Title: Tryptophan--tRNA ligase, cytoplasmic (CTHT_0061760) in Chaetomium thermophilum

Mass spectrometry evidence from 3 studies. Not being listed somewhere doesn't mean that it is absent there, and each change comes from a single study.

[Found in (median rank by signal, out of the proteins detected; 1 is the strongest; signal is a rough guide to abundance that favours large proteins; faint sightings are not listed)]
  mycelium; no. 600 of 3700 (1 study)
  cultured cells; no. 850 of 5000 (1 study)

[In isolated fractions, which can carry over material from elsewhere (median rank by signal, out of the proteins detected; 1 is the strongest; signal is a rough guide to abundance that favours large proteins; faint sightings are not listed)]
  cultured cells, high-molecular-weight SEC fractions; no. 260 of 3000 (1 study)